NAAT1 (Sodium-dependent nutrient amino acid transporter 1) in Drosophila melanogaster

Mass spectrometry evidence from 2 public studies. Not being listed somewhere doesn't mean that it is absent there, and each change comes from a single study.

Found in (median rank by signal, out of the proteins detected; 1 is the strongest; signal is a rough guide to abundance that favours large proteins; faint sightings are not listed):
prepupa [rank 3200 of 6900 (1 study)]

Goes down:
P. entomophila infection (6 h) vs uninfected — dissected guts of adult male Drosophila melanogaster — 2× (n=5)
P. entomophila infection (16 h) vs uninfected — dissected guts of adult male Drosophila melanogaster — 2.7× (n=5)
P. entomophila infection (16 h) vs uninfected — dissected guts of adult female Drosophila melanogaster — 4.6× (n=5)